Caenorhabditis elegans egl-18, Putative transcription factor egl-18 [G5EGF4]

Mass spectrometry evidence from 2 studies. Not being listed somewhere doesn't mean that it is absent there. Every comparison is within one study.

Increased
whole Caenorhabditis elegans worms; ufd-3 mutant vs wild type: 3.8× (n=3)

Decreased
whole L1 larvae of Caenorhabditis elegans (wild type N2); UV-B (60 mJ/cm2, 6 h) vs mock treatment: 1.7× (n=5)
whole L1 larvae of Caenorhabditis elegans lin-52(n771) mutants; UV-B (60 mJ/cm2, 6 h) vs mock treatment: 1.6× (n=5)